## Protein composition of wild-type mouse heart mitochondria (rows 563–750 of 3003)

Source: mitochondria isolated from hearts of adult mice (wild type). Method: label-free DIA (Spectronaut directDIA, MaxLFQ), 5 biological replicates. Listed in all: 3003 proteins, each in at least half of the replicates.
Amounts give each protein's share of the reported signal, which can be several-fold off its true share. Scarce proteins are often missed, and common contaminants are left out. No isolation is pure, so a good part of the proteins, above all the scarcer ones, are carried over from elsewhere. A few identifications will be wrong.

| rank | symbol | accession | abundance (ppm) |
| --- | --- | --- | --- |
| 563 | Ndufaf5 | A2APY7 | 52 |
| 564 | Cfh | P06909 | 52 |
| 565 | Tbrg4 | Q91YM4 | 52 |
| 566 | Gstm1 | P10649 | 52 |
| 567 | Cyp27a1 | Q9DBG1 | 52 |
| 568 | Rhot2 | Q8JZN7 | 52 |
| 569 | Mrps6 | P58064 | 52 |
| 570 | Prxl2a | Q9CYH2 | 52 |
| 571 | Hpx | Q91X72 | 51 |
| 572 | Gnb1 | P62874 | 51 |
| 573 | Vps13c | Q8BX70 | 51 |
| 574 | Mpeg1 | A1L314 | 51 |
| 575 | Hkdc1 | Q91W97 | 51 |
| 576 | Mgst1 | Q91VS7 | 50 |
| 577 | Dcn | P28654 | 50 |
| 578 | Gstp1/Gstp2 | P19157 | 49 |
| 579 | Rpl22 | P67984 | 49 |
| 580 | Esd | Q9R0P3 | 49 |
| 581 | Dhrs1 | Q99L04 | 48 |
| 582 | Hars2 | Q99KK9 | 48 |
| 583 | Rpl4 | Q9D8E6 | 48 |
| 584 | TCAIM | Q66JZ4 | 48 |
| 585 | Spta1 | P08032 | 48 |
| 586 | Synj2bp | Q9D6K5 | 48 |
| 587 | Mrps28 | Q9CY16 | 48 |
| 588 | Cryz | P47199 | 48 |
| 589 | Glrx2 | Q923X4 | 47 |
| 590 | Mtpap | Q9D0D3 | 47 |
| 591 | Ndufaf6 | A2AIL4 | 47 |
| 592 | Cav1 | P49817 | 47 |
| 593 | Guf1 | Q8C3X4 | 47 |
| 594 | Pacsin2 | Q9WVE8 | 47 |
| 595 | Tmem177 | Q8BPE4 | 47 |
| 596 | Ldb3 | Q9JKS4 | 47 |
| 597 | Serpinh1 | P19324 | 47 |
| 598 | Mrpl49 | Q9CQ40 | 46 |
| 599 | Card19 | Q9D1I2 | 46 |
| 600 | Comtd1 | Q8BIG7 | 46 |
| 601 | Mrpl32 | Q9DCI9 | 46 |
| 602 | Sptb | P15508 | 46 |
| 603 | Coq10b | Q3THF9 | 46 |
| 604 | Rab7a | P51150 | 45 |
| 605 | Slc25a34 | A2ADF7 | 45 |
| 606 | Mrpl15 | Q9CPR5 | 45 |
| 607 | Mrps26 | Q80ZS3 | 45 |
| 608 | Dsp | E9Q557 | 45 |
| 609 | Cavin1 | O54724 | 44 |
| 610 | H1-4 | P43274 | 44 |
| 611 | Acad11 | Q80XL6 | 44 |
| 612 | Chchd7 | Q8K2Q5 | 44 |
| 613 | Ssbp1 | Q9CYR0 | 44 |
| 614 | Epb42 | P49222 | 44 |
| 615 | Dpep1 | P31428 | 44 |
| 616 | Rpl6 | P47911 | 44 |
| 617 | Rps13 | P62301 | 44 |
| 618 | Mrps5 | Q99N87 | 44 |
| 619 | P4hb | P09103 | 44 |
| 620 | Afg3l1 | Q920A7 | 44 |
| 621 | Cfl1 | P18760 | 43 |
| 622 | Mrpl13 | Q9D1P0 | 43 |
| 623 | Mrpl17 | Q9D8P4 | 43 |
| 624 | Rpl7a | P12970 | 43 |
| 625 | Fgb | Q8K0E8 | 43 |
| 626 | Ndufs5 | Q99LY9 | 42 |
| 627 | Mrm1 | Q99J25 | 42 |
| 628 | Lamp1 | P11438 | 42 |
| 629 | Pkp2 | Q9CQ73 | 42 |
| 630 | Sptan1 | P16546 | 42 |
| 631 | Adprhl1 | Q8BGK2 | 42 |
| 632 | Mrpl20 | Q9CQL4 | 41 |
| 633 | Flnc | Q8VHX6 | 41 |
| 634 | Fam162a | Q9D6U8 | 41 |
| 635 | Dtymk | P97930 | 41 |
| 636 | Ccdc127 | Q3TC33 | 41 |
| 637 | Atpaf1 | Q811I0 | 41 |
| 638 | Gstm2 | P15626 | 41 |
| 639 | Slc25a46 | Q9CQS4 | 41 |
| 640 | Slc25a29 | Q8BL03 | 41 |
| 641 | Gpam | Q61586 | 41 |
| 642 | Dars2 | Q8BIP0 | 40 |
| 643 | Akr1b1 | P45376 | 40 |
| 644 | Fdx2 | Q9CPW2 | 40 |
| 645 | Sdhc | Q9CZB0 | 40 |
| 646 | Perm1 | Q149B8 | 40 |
| 647 | Gfer | P56213 | 40 |
| 648 | Wars2 | Q9CYK1 | 39 |
| 649 | Ptcd2 | Q8R3K3 | 39 |
| 650 | Thbs1 | P35441 | 39 |
| 651 | Rps6 | P62754 | 39 |
| 652 | Trmt10c | Q3UFY8 | 39 |
| 653 | Ppox | P51175 | 39 |
| 654 | C3 | P01027 | 38 |
| 655 | Vtn | P29788 | 38 |
| 656 | Rpl13a | P19253 | 38 |
| 657 | Rplp0 | P14869 | 38 |
| 658 | Canx | P35564 | 38 |
| 659 | Vars2 | Q3U2A8 | 37 |
| 660 | Oxnad1 | Q8VE38 | 37 |
| 661 | Ears2 | Q9CXJ1 | 37 |
| 662 | Tsfm | Q9CZR8 | 37 |
| 663 | Rab6a | P35279 | 37 |
| 664 | Rps18 | P62270 | 37 |
| 665 | Nt5c3a | Q9D020 | 36 |
| 666 | Antkmt | Q501J2 | 36 |
| 667 | Hrc | G5E8J6 | 36 |
| 668 | Pnpla8 | Q8K1N1 | 36 |
| 669 | Hnrnpa2b1 | O88569 | 36 |
| 670 | Rhoa | Q9QUI0 | 36 |
| 671 | Timm29 | Q8BGX2 | 36 |
| 672 | Mrps7 | Q80X85 | 36 |
| 673 | Trim72 | Q1XH17 | 35 |
| 674 | Echdc1 | Q9D9V3 | 35 |
| 675 | Npepps | Q11011 | 35 |
| 676 | Timm13 | P62075 | 35 |
| 677 | Ehd1 | Q9WVK4 | 35 |
| 678 | Cpox | P36552 | 35 |
| 679 | Eef1g | Q9D8N0 | 34 |
| 680 | Kars1 | Q99MN1 | 34 |
| 681 | Rpl13 | P47963 | 34 |
| 682 | Dut | Q9CQ43 | 34 |
| 683 | Mrps27 | Q8BK72 | 34 |
| 684 | Nit1 | Q8VDK1 | 34 |
| 685 | Trnt1 | Q8K1J6 | 33 |
| 686 | Prdx1 | P35700 | 33 |
| 687 | Nars2 | Q8BGV0 | 33 |
| 688 | Iscu | Q9D7P6 | 33 |
| 689 | Rpl26 | P61255 | 32 |
| 690 | Ppp2cb/Ppp2ca | P62715 | 32 |
| 691 | Mrpl4 | Q9DCU6 | 32 |
| 692 | Hspg2 | Q05793 | 32 |
| 693 | Marchf5 | Q3KNM2 | 32 |
| 694 | Serhl | Q9EPB5 | 32 |
| 695 | Mrps10 | Q80ZK0 | 32 |
| 696 | Pars2 | Q8CFI5 | 31 |
| 697 | Crip2 | Q9DCT8 | 31 |
| 698 | Rab18 | P35293 | 31 |
| 699 | Ldah | Q8BVA5 | 31 |
| 700 | Fkbp3 | Q62446 | 31 |
| 701 | Mto1 | Q923Z3 | 30 |
| 702 | Aldoc | P05063 | 30 |
| 703 | Pebp1 | P70296 | 30 |
| 704 | Cdh2 | P15116 | 30 |
| 705 | Slc25a51 | Q5HZI9 | 30 |
| 706 | Mtnd4 | P03911 | 30 |
| 707 | Diablo | Q9JIQ3 | 29 |
| 708 | Mtch1 | Q791T5 | 29 |
| 709 | Col6a3 | E9PWQ3 | 29 |
| 710 | Ces1c | P23953 | 29 |
| 711 | Rab2a | P53994 | 29 |
| 712 | Mtatp6 | P00848 | 29 |
| 713 | Mrpl40 | Q9Z2Q5 | 29 |
| 714 | Mfn2 | Q80U63 | 28 |
| 715 | Timm9 | Q9WV98 | 28 |
| 716 | Hint3 | Q9CPS6 | 28 |
| 717 | Cltc | Q68FD5 | 28 |
| 718 | Arf3/Arf1 | P61205 | 28 |
| 719 | Atic | Q9CWJ9 | 28 |
| 720 | Cox16 | Q9CR63 | 28 |
| 721 | Bak1 | O08734 | 28 |
| 722 | Cisd2 | Q9CQB5 | 28 |
| 723 | Pgam5 | Q8BX10 | 27 |
| 724 | Hint2 | Q9D0S9 | 27 |
| 725 | Pmpcb | Q9CXT8 | 27 |
| 726 | Myl7 | Q9QVP4 | 27 |
| 727 | Gars1 | Q9CZD3 | 27 |
| 728 | Gpi | P06745 | 27 |
| 729 | Gsr | P47791 | 27 |
| 730 | Lamc1 | P02468 | 27 |
| 731 | Ugp2 | Q91ZJ5 | 26 |
| 732 | Oma1 | Q9D8H7 | 26 |
| 733 | Plvap | Q91VC4 | 26 |
| 734 | Ywhae | P62259 | 26 |
| 735 | Coasy | Q9DBL7 | 26 |
| 736 | Marcks | P26645 | 26 |
| 737 | Lnpep | Q8C129 | 26 |
| 738 | Lama2 | Q60675 | 26 |
| 739 | Gsn | P13020 | 26 |
| 740 | Eef1a2 | P62631 | 26 |
| 741 | Hmgb1 | P63158 | 26 |
| 742 | Rps20 | P60867 | 25 |
| 743 | Nid1 | P10493 | 25 |
| 744 | Rap1b | Q99JI6 | 25 |
| 745 | Ces1d | Q8VCT4 | 25 |
| 746 | Clu | Q06890 | 25 |
| 747 | Mtif3 | Q9CZD5 | 25 |
| 748 | Sar1b | Q9CQC9 | 25 |
| 749 | Bpnt1 | Q9Z0S1 | 25 |
| 750 | Plg | P20918 | 25 |